PI 16:0_18:0

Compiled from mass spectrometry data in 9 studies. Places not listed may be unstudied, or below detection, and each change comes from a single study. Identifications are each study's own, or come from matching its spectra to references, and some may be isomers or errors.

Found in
K562 cells (Homo sapiens) — 1 study
tongue (Homo sapiens) — 1 study
blood plasma (Homo sapiens) — 1 study
hippocampus (Homo sapiens) — 1 study
glioblastoma stem cells (Homo sapiens) — 1 study
kidney (Mus musculus) — 1 study
testis (Mus musculus) — 1 study
liver (Mus musculus) — 1 study
spleen (Myotis lucifugus) — 1 study
spleen (Myotis lucifugus with Pseudogymnoascus destructans) — 1 study

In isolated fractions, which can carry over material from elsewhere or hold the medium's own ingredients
SK-MEL-28 cells, extracellular vesicles (Homo sapiens) — 1 study

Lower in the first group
CMPD1 (25 µM, 14 days) persister cells vs untreated parent cells [human RKI1 patient-derived glioblastoma stem cells]: 3× (n=3)
1000 nM methotrexate (24 h) vs vehicle [human K562 cells]: 8.2× (n=10)